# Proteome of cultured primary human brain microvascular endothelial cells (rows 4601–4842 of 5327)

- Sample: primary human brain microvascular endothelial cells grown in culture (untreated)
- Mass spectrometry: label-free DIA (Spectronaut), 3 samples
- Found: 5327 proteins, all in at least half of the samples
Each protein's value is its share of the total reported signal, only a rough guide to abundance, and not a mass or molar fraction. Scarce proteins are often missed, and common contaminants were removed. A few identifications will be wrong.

4601. Tumor necrosis factor alpha-induced protein 8-like protein 1 (TNFAIP8L1) [Q8WVP5]  3.6 ppm
4602. Transcription initiation factor IIB (GTF2B) [Q00403]  3.6 ppm
4603. Protein SAAL1 (SAAL1) [Q96ER3]  3.6 ppm
4604. RISC-loading complex subunit TARBP2 (TARBP2) [Q15633]  3.6 ppm
4605. Mediator of RNA polymerase II transcription subunit 16 (MED16) [Q9Y2X0]  3.6 ppm
4606. Pleckstrin homology domain-containing family F member 1 (PLEKHF1) [Q96S99]  3.6 ppm
4607. 18S rRNA (guanine-N(7))-methyltransferase (BUD23) [O43709]  3.6 ppm
4608. Caspase-1 (CASP1) [P29466]  3.6 ppm
4609. DNA-directed RNA polymerase III subunit RPC3 (POLR3C) [Q9BUI4]  3.6 ppm
4610. HAUS augmin-like complex subunit 6 (HAUS6) [Q7Z4H7]  3.6 ppm
4611. Basal cell adhesion molecule (BCAM) [P50895]  3.6 ppm
4612. N-alpha-acetyltransferase 35, NatC auxiliary subunit (NAA35) [Q5VZE5]  3.6 ppm
4613. Syntaxin-2 (STX2) [P32856]  3.6 ppm
4614. Ran guanine nucleotide release factor (RANGRF) [Q9HD47]  3.6 ppm
4615. Cerebellar degeneration-related protein 2-like (CDR2L) [Q86X02]  3.6 ppm
4616. Arginine/serine-rich coiled-coil protein 2 (RSRC2) [Q7L4I2]  3.5 ppm
4617. Zinc finger protein 384 (ZNF384) [Q8TF68]  3.5 ppm
4618. Tumor protein D52 (TPD52) [P55327]  3.5 ppm
4619. Leucine-rich melanocyte differentiation-associated protein (LRMDA) [Q9H2I8]  3.5 ppm
4620. Nibrin (NBN) [O60934]  3.5 ppm
4621. Threonylcarbamoyl-AMP synthase (YRDC) [Q86U90]  3.5 ppm
4622. Protein FAM177A1 (FAM177A1) [Q8N128]  3.5 ppm
4623. Serum response factor-binding protein 1 (SRFBP1) [Q8NEF9]  3.5 ppm
4624. L-fucose kinase (FCSK) [Q8N0W3]  3.5 ppm
4625. Protein CMSS1 (CMSS1) [Q9BQ75]  3.5 ppm
4626. Desumoylating isopeptidase 1 (DESI1) [Q6ICB0]  3.5 ppm
4627. NADH-ubiquinone oxidoreductase chain 1 (MT-ND1) [P03886]  3.5 ppm
4628. Iron-sulfur cluster assembly factor IBA57, mitochondrial (IBA57) [Q5T440]  3.5 ppm
4629. BLOC-2 complex member HPS6 (HPS6) [Q86YV9]  3.5 ppm
4630. Mitochondrial fission regulator 1-like (MTFR1L) [Q9H019]  3.5 ppm
4631. DNA methyltransferase 1-associated protein 1 (DMAP1) [Q9NPF5]  3.5 ppm
4632. Alpha-N-acetylgalactosaminide alpha-2,6-sialyltransferase 3 (ST6GALNAC3) [Q8NDV1]  3.5 ppm
4633. 7SK snRNA methylphosphate capping enzyme (MEPCE) [Q7L2J0]  3.5 ppm
4634. Microtubule-associated protein 1A (MAP1A) [P78559]  3.5 ppm
4635. Zinc finger protein 512 (ZNF512) [Q96ME7]  3.5 ppm
4636. Vesicle transport through interaction with t-SNAREs homolog 1A (VTI1A) [Q96AJ9]  3.5 ppm
4637. N6AMT1 [_FFPLVPDLLSPR_.2]  3.5 ppm
4638. Transcriptional coactivator YAP1 (YAP1) [P46937]  3.5 ppm
4639. DNA polymerase delta subunit 3 (POLD3) [Q15054]  3.5 ppm
4640. Mitochondrial import inner membrane translocase subunit Tim21 (TIMM21) [Q9BVV7]  3.5 ppm
4641. Importin-11 (IPO11) [Q9UI26]  3.5 ppm
4642. Mitochondrial import inner membrane translocase subunit Tim10 B (TIMM10B) [Q9Y5J6]  3.5 ppm
4643. MPP5 [_IC[Carbamidomethyl]  3.5 ppm
4644. Bifunctional UDP-N-acetylglucosamine 2-epimerase/N-acetylmannosamine kinase (GNE) [Q9Y223]  3.4 ppm
4645. Protein GPR107 (GPR107) [Q5VW38]  3.4 ppm
4646. Actin-binding protein WASF3 (WASF3) [Q9UPY6]  3.4 ppm
4647. Guanidinoacetate N-methyltransferase (GAMT) [Q14353]  3.4 ppm
4648. CDP-diacylglycerol--glycerol-3-phosphate 3-phosphatidyltransferase, mitochondrial (PGS1) [Q32NB8]  3.4 ppm
4649. Transmembrane protein 120A (TMEM120A) [Q9BXJ8]  3.4 ppm
4650. Protein LTV1 homolog (LTV1) [Q96GA3]  3.4 ppm
4651. SH3 domain and tetratricopeptide repeat-containing protein 1 (SH3TC1) [Q8TE82]  3.4 ppm
4652. COMM domain-containing protein 1 (COMMD1) [Q8N668]  3.4 ppm
4653. tRNA endonuclease ANKZF1 (ANKZF1) [Q9H8Y5]  3.4 ppm
4654. CCR4-NOT transcription complex subunit 11 (CNOT11) [Q9UKZ1]  3.4 ppm
4655. Katanin p80 WD40 repeat-containing subunit B1 (KATNB1) [Q9BVA0]  3.4 ppm
4656. Vacuolar protein sorting-associated protein 37A (VPS37A) [Q8NEZ2]  3.4 ppm
4657. TBC1 domain family member 8 (TBC1D8) [O95759]  3.4 ppm
4658. TLC domain-containing protein 3A (TLCD3A) [Q8TBR7]  3.4 ppm
4659. Peroxisomal targeting signal 1 receptor (PEX5) [P50542]  3.4 ppm
4660. Alpha-galactosidase A (GLA) [P06280]  3.4 ppm
4661. Protein yippee-like 5 (YPEL5) [P62699]  3.4 ppm
4662. Wings apart-like protein homolog (WAPL) [Q7Z5K2]  3.4 ppm
4663. StAR-related lipid transfer protein 7, mitochondrial (STARD7) [Q9NQZ5]  3.4 ppm
4664. TATA-binding protein-associated factor 172 (BTAF1) [O14981]  3.3 ppm
4665. Bax inhibitor 1 (TMBIM6) [P55061]  3.3 ppm
4666. Midkine (MDK) [P21741]  3.3 ppm
4667. Centrosomal protein of 41 kDa (CEP41) [Q9BYV8]  3.3 ppm
4668. Serine/threonine-protein kinase Chk1 (CHEK1) [O14757]  3.3 ppm
4669. GTP-binding protein 10 (GTPBP10) [A4D1E9]  3.3 ppm
4670. Phosphatidylinositol-3,5-bisphosphate 3-phosphatase MTMR14 (MTMR14) [Q8NCE2]  3.3 ppm
4671. Protein kinase C and casein kinase substrate in neurons protein 3 (PACSIN3) [Q9UKS6]  3.3 ppm
4672. Next to BRCA1 gene 1 protein (NBR1) [Q14596]  3.3 ppm
4673. GDP-fucose protein O-fucosyltransferase 4 (FUT11) [Q495W5]  3.3 ppm
4674. Calcium/calmodulin-dependent protein kinase kinase 2 (CAMKK2) [Q96RR4]  3.3 ppm
4675. Zinc finger CCCH-type with G patch domain-containing protein (ZGPAT) [Q8N5A5]  3.3 ppm
4676. Biorientation of chromosomes in cell division protein 1-like 1 (BOD1L1) [Q8NFC6]  3.3 ppm
4677. Interferon-induced transmembrane protein 3 (IFITM3) [Q01628]  3.3 ppm
4678. Protein FAM234A (FAM234A) [Q9H0X4]  3.3 ppm
4679. Acidic fibroblast growth factor intracellular-binding protein (FIBP) [O43427]  3.3 ppm
4680. WASH complex subunit 3 (WASHC3) [Q9Y3C0]  3.3 ppm
4681. Frizzled-6 (FZD6) [O60353]  3.3 ppm
4682. Ubiquitin-like protein 7 (UBL7) [Q96S82]  3.3 ppm
4683. Haloacid dehalogenase-like hydrolase domain-containing protein 3 (HDHD3) [Q9BSH5]  3.2 ppm
4684. Tyrosyl-DNA phosphodiesterase 1 (TDP1) [Q9NUW8]  3.2 ppm
4685. Protein max (MAX) [P61244]  3.2 ppm
4686. Sphingosine-1-phosphate lyase 1 (SGPL1) [O95470]  3.2 ppm
4687. Plastin-2 (LCP1) [P13796]  3.2 ppm
4688. Very-long-chain (3R)-3-hydroxyacyl-CoA dehydratase 2 (HACD2) [Q6Y1H2]  3.2 ppm
4689. General transcription and DNA repair factor IIH helicase/translocase subunit XPB (ERCC3) [P19447]  3.2 ppm
4690. Ribosomal protein S6 kinase beta-1 (RPS6KB1) [P23443]  3.2 ppm
4691. UDP-glucose:glycoprotein glucosyltransferase 2 (UGGT2) [Q9NYU1]  3.2 ppm
4692. Ral guanine nucleotide dissociation stimulator-like 2 (RGL2) [O15211]  3.2 ppm
4693. CCR4-NOT transcription complex subunit 7 (CNOT7) [Q9UIV1]  3.2 ppm
4694. Mediator of RNA polymerase II transcription subunit 20 (MED20) [Q9H944]  3.2 ppm
4695. Cohesin subunit SA-1 (STAG1) [Q8WVM7]  3.2 ppm
4696. Synaptojanin-1 (SYNJ1) [O43426]  3.2 ppm
4697. Protein TASOR (TASOR) [Q9UK61]  3.2 ppm
4698. NEDD8-conjugating enzyme UBE2F (UBE2F) [Q969M7]  3.2 ppm
4699. Acylphosphatase-2 (ACYP2) [P14621]  3.2 ppm
4700. Mediator of RNA polymerase II transcription subunit 11 (MED11) [Q9P086]  3.1 ppm
4701. Guided entry of tail-anchored proteins factor CAMLG (CAMLG) [P49069]  3.1 ppm
4702. GRIP and coiled-coil domain-containing protein 2 (GCC2) [Q8IWJ2]  3.1 ppm
4703. Induced myeloid leukemia cell differentiation protein Mcl-1 (MCL1) [Q07820]  3.1 ppm
4704. DNA excision repair protein ERCC-6-like (ERCC6L) [Q2NKX8]  3.1 ppm
4705. Serine protease 23 (PRSS23) [O95084]  3.1 ppm
4706. Centrosomal protein of 131 kDa (CEP131) [Q9UPN4]  3.1 ppm
4707. Metal cation symporter ZIP14 (SLC39A14) [Q15043]  3.1 ppm
4708. Serine/threonine-protein kinase greatwall (MASTL) [Q96GX5]  3.1 ppm
4709. Nondiscriminating glutamyl-tRNA synthetase EARS2, mitochondrial (EARS2) [Q5JPH6]  3.1 ppm
4710. Mitochondrial basic amino acids transporter (SLC25A29) [Q8N8R3]  3.1 ppm
4711. Kinesin-like protein KIF13A (KIF13A) [Q9H1H9]  3.1 ppm
4712. Rho GTPase-activating protein 35 (ARHGAP35) [Q9NRY4]  3.1 ppm
4713. Protein FMC1 homolog (FMC1) [Q96HJ9]  3.1 ppm
4714. Serine/threonine-protein phosphatase 6 regulatory subunit 1 (PPP6R1) [Q9UPN7]  3.1 ppm
4715. Valine--tRNA ligase, mitochondrial (VARS2) [Q5ST30]  3.1 ppm
4716. Iron-sulfur cluster co-chaperone protein HscB (HSCB) [Q8IWL3]  3.1 ppm
4717. Ribosome-releasing factor 2, mitochondrial (GFM2) [Q969S9]  3.1 ppm
4718. Ribitol 5-phosphate transferase FKRP (FKRP) [Q9H9S5]  3.1 ppm
4719. Trafficking protein particle complex subunit 2 (TRAPPC2/TRAPPC2B) [P0DI81]  3.1 ppm
4720. Armadillo-like helical domain-containing protein 3 (ARMH3) [Q5T2E6]  3.1 ppm
4721. Histone-lysine N-methyltransferase SETD1A (SETD1A) [O15047]  3 ppm
4722. Cell division cycle protein 20 homolog (CDC20) [Q12834]  3 ppm
4723. Protocadherin-10 (PCDH10) [Q9P2E7]  3 ppm
4724. Serine/threonine-protein kinase VRK2 (VRK2) [Q86Y07]  3 ppm
4725. Beta-1,4-galactosyltransferase 1 (B4GALT1) [P15291]  3 ppm
4726. Complex I intermediate-associated protein 30, mitochondrial (NDUFAF1) [Q9Y375]  3 ppm
4727. Something about silencing protein 10 (UTP3) [Q9NQZ2]  3 ppm
4728. Cytochrome b-245 chaperone 1 (CYBC1) [Q9BQA9]  3 ppm
4729. Transcriptional repressor CTCF (CTCF) [P49711]  3 ppm
4730. ZADH2 [_FTGLESIFR_.2]  3 ppm
4731. Serine/threonine-protein kinase RIO2 (RIOK2) [Q9BVS4]  3 ppm
4732. Plasminogen receptor (KT) (PLGRKT) [Q9HBL7]  3 ppm
4733. REST corepressor 3 (RCOR3/RCOR1) [Q9P2K3]  3 ppm
4734. Dehydrogenase/reductase SDR family member 7B (DHRS7B) [Q6IAN0]  3 ppm
4735. Rab5 GDP/GTP exchange factor (RABGEF1) [Q9UJ41]  3 ppm
4736. RNA-binding protein Musashi homolog 2 (MSI2) [Q96DH6]  3 ppm
4737. Suppressor of SWI4 1 homolog (PPAN) [Q9NQ55]  3 ppm
4738. ADP-ribosylation factor-like protein 15 (ARL15) [Q9NXU5]  3 ppm
4739. NADH-ubiquinone oxidoreductase chain 4 (MT-ND4) [P03905]  3 ppm
4740. Iron-sulfur clusters transporter ABCB7, mitochondrial (ABCB7) [O75027]  3 ppm
4741. Protein arginine methyltransferase NDUFAF7, mitochondrial (NDUFAF7) [Q7L592]  3 ppm
4742. Leucine-rich repeat-containing protein 14 (LRRC14) [Q15048]  2.9 ppm
4743. Small ribosomal subunit protein bS21m (MRPS21) [P82921]  2.9 ppm
4744. C1orf109 [_FEDVPALR_.2]  2.9 ppm
4745. tRNA (adenine(58)-N(1))-methyltransferase catalytic subunit TRMT61A (TRMT61A) [Q96FX7]  2.9 ppm
4746. Protein YIPF6 (YIPF6) [Q96EC8]  2.9 ppm
4747. Pre-rRNA-processing protein TSR2 homolog (TSR2) [Q969E8]  2.9 ppm
4748. C-Maf-inducing protein (CMIP) [Q8IY22]  2.9 ppm
4749. Small integral membrane protein 12 (SMIM12) [Q96EX1]  2.9 ppm
4750. ER degradation-enhancing alpha-mannosidase-like protein 2 (EDEM2) [Q9BV94]  2.9 ppm
4751. Cystathionine beta-synthase (CBS) [P35520]  2.9 ppm
4752. Mesoderm induction early response protein 1 (MIER1) [Q8N108]  2.9 ppm
4753. 3-phosphoinositide-dependent protein kinase 1 (PDPK1) [O15530]  2.9 ppm
4754. Menin (MEN1) [O00255]  2.9 ppm
4755. Coiled-coil domain-containing protein 9 (CCDC9) [Q9Y3X0]  2.9 ppm
4756. Solute carrier family 35 member F6 (SLC35F6) [Q8N357]  2.9 ppm
4757. Formin-binding protein 4 (FNBP4) [Q8N3X1]  2.9 ppm
4758. NF-X1-type zinc finger protein NFXL1 (NFXL1) [Q6ZNB6]  2.9 ppm
4759. Coiled-coil domain-containing protein 85C (CCDC85C) [A6NKD9]  2.8 ppm
4760. Non-structural maintenance of chromosomes element 1 homolog (NSMCE1) [Q8WV22]  2.8 ppm
4761. PAX3- and PAX7-binding protein 1 (PAXBP1) [Q9Y5B6]  2.8 ppm
4762. Metal transporter CNNM3 (CNNM3) [Q8NE01]  2.8 ppm
4763. Nucleolar MIF4G domain-containing protein 1 (NOM1) [Q5C9Z4]  2.8 ppm
4764. Uncharacterized protein C19orf47 (C19orf47) [Q8N9M1]  2.8 ppm
4765. Synergin gamma (SYNRG) [Q9UMZ2]  2.8 ppm
4766. Transport and Golgi organization protein 2 homolog (TANGO2) [Q6ICL3]  2.8 ppm
4767. DNA primase large subunit (PRIM2) [P49643]  2.8 ppm
4768. Lysosomal acid lipase/cholesteryl ester hydrolase (LIPA) [P38571]  2.8 ppm
4769. Pantothenate kinase 2, mitochondrial (PANK2) [Q9BZ23]  2.8 ppm
4770. LisH domain-containing protein ARMC9 (ARMC9) [Q7Z3E5]  2.8 ppm
4771. Testis-specific Y-encoded-like protein 5 (TSPYL5) [Q86VY4]  2.8 ppm
4772. Protein WWC3 (WWC3) [Q9ULE0]  2.8 ppm
4773. Glycerol kinase (GK) [P32189]  2.8 ppm
4774. Peroxisomal biogenesis factor 3 (PEX3) [P56589]  2.8 ppm
4775. S1 RNA-binding domain-containing protein 1 (SRBD1) [Q8N5C6]  2.8 ppm
4776. Pumilio homolog 2 (PUM2) [Q8TB72]  2.8 ppm
4777. Glucose-induced degradation protein 8 homolog (GID8) [Q9NWU2]  2.8 ppm
4778. Refilin-B (RFLNB) [Q8N5W9]  2.8 ppm
4779. H(+)/Cl(-) exchange transporter 3 (CLCN3) [P51790]  2.8 ppm
4780. Zinc finger protein 787 (ZNF787) [Q6DD87]  2.8 ppm
4781. Ubiquitin carboxyl-terminal hydrolase 13 (USP13) [Q92995]  2.8 ppm
4782. Protocadherin Fat 4 (FAT4) [Q6V0I7]  2.8 ppm
4783. Polyisoprenoid diphosphate/phosphate phosphohydrolase PLPP6 (PLPP6) [Q8IY26]  2.8 ppm
4784. Ribonuclease H2 subunit B (RNASEH2B) [Q5TBB1]  2.8 ppm
4785. CBWD3 [_IPVTIITGYLGAGK_.2]  2.8 ppm
4786. Mitogen-activated protein kinase kinase kinase 7 (MAP3K7) [O43318]  2.8 ppm
4787. TATA box-binding protein-like 1 (TBPL1) [P62380]  2.8 ppm
4788. Protein C-mannosyl-transferase DPY19L3 (DPY19L3) [Q6ZPD9]  2.8 ppm
4789. Coiled-coil domain-containing protein 97 (CCDC97) [Q96F63]  2.8 ppm
4790. Zinc finger protein 22 (ZNF22) [P17026]  2.8 ppm
4791. Centrosomal protein of 290 kDa (CEP290) [O15078]  2.8 ppm
4792. Transforming acidic coiled-coil-containing protein 3 (TACC3) [Q9Y6A5]  2.8 ppm
4793. Discoidin domain-containing receptor 2 (DDR2) [Q16832]  2.8 ppm
4794. Centrin-2 (CETN2) [P41208]  2.8 ppm
4795. Actin-binding protein WASF1 (WASF1) [Q92558]  2.7 ppm
4796. BCAS3 microtubule associated cell migration factor (BCAS3) [Q9H6U6]  2.7 ppm
4797. Nuclear factor 1 C-type (NFIC) [P08651]  2.7 ppm
4798. N-chimaerin (CHN1) [P15882]  2.7 ppm
4799. Reduced folate transporter (SLC19A1) [P41440]  2.7 ppm
4800. Protein AF1q (MLLT11) [Q13015]  2.7 ppm
4801. Nucleoporin NDC1 (NDC1) [Q9BTX1]  2.7 ppm
4802. Claudin domain-containing protein 1 (CLDND1) [Q9NY35]  2.7 ppm
4803. AP-5 complex subunit zeta-1 (AP5Z1) [O43299]  2.7 ppm
4804. Peripheral plasma membrane protein CASK (CASK) [O14936]  2.7 ppm
4805. Deoxyhypusine synthase (DHPS) [P49366]  2.7 ppm
4806. Dymeclin (DYM) [Q7RTS9]  2.7 ppm
4807. MAP kinase-activated protein kinase 3 (MAPKAPK3) [Q16644]  2.7 ppm
4808. Calpain-5 (CAPN5) [O15484]  2.7 ppm
4809. RNA/RNP complex-1-interacting phosphatase (DUSP11) [O75319]  2.7 ppm
4810. Trafficking protein particle complex subunit 6B (TRAPPC6B) [Q86SZ2]  2.7 ppm
4811. Interleukin-1 receptor-associated kinase 1 (IRAK1) [P51617]  2.7 ppm
4812. RNA binding motif protein, X-linked-like-1 (RBMXL1) [Q96E39]  2.7 ppm
4813. Zinc finger protein 525 (ZNF525/ZNF813/ZNF28/…) [Q8N782]  2.7 ppm
4814. Heterogeneous nuclear ribonucleoprotein A1-like 2 (HNRNPA1L2) [Q32P51]  2.6 ppm
4815. Allograft inflammatory factor 1-like (AIF1L) [Q9BQI0]  2.6 ppm
4816. Lysosomal cobalamin transporter ABCD4 (ABCD4) [O14678]  2.6 ppm
4817. E3 ubiquitin-protein ligase UBR2 (UBR2) [Q8IWV8]  2.6 ppm
4818. EH domain-binding protein 1-like protein 1 (EHBP1L1) [Q8N3D4]  2.6 ppm
4819. Sushi repeat-containing protein SRPX2 (SRPX2) [O60687]  2.6 ppm
4820. Ribonuclease P protein subunit p29 (POP4) [O95707]  2.6 ppm
4821. Coiled-coil domain-containing protein 127 (CCDC127) [Q96BQ5]  2.6 ppm
4822. Ubiquinol-cytochrome c reductase complex assembly factor 2 (UQCC2) [Q9BRT2]  2.6 ppm
4823. Metalloproteinase inhibitor 1 (TIMP1) [P01033]  2.6 ppm
4824. Iron-sulfur cluster assembly enzyme ISCU (ISCU) [Q9H1K1]  2.6 ppm
4825. Mitogen-activated protein kinase kinase kinase kinase 2 (MAP4K2) [Q12851]  2.6 ppm
4826. E3 ubiquitin-protein ligase Midline-1 (MID1) [O15344]  2.6 ppm
4827. Molybdate-anion transporter (MFSD5) [Q6N075]  2.6 ppm
4828. GRB10-interacting GYF protein 1 (GIGYF1) [O75420]  2.6 ppm
4829. Zinc transporter 6 (SLC30A6) [Q6NXT4]  2.6 ppm
4830. BRISC and BRCA1-A complex member 1 (BABAM1) [Q9NWV8]  2.6 ppm
4831. Guanine nucleotide-binding protein-like 3-like protein (GNL3L) [Q9NVN8]  2.6 ppm
4832. Sulfate transporter (SLC26A2) [P50443]  2.6 ppm
4833. Anaphase-promoting complex subunit 2 (ANAPC2) [Q9UJX6]  2.6 ppm
4834. Guanine nucleotide-binding protein subunit beta-like protein 1 (GNB1L) [Q9BYB4]  2.6 ppm
4835. Palmitoyltransferase ZDHHC21 (ZDHHC21) [Q8IVQ6]  2.6 ppm
4836. Dimethyladenosine transferase 2, mitochondrial (TFB2M) [Q9H5Q4]  2.6 ppm
4837. COMM domain-containing protein 7 (COMMD7) [Q86VX2]  2.6 ppm
4838. mars.02 [_ALEAVSSC[Carbamidomethyl]  2.6 ppm
4839. DCC-interacting protein 13-beta (APPL2) [Q8NEU8]  2.6 ppm
4840. Transcription factor 12 (TCF12) [Q99081]  2.5 ppm
4841. M-phase phosphoprotein 8 (MPHOSPH8) [Q99549]  2.5 ppm
4842. tRNA-dihydrouridine(47) synthase [NAD(P)(+)]-like (DUS3L) [Q96G46]  2.5 ppm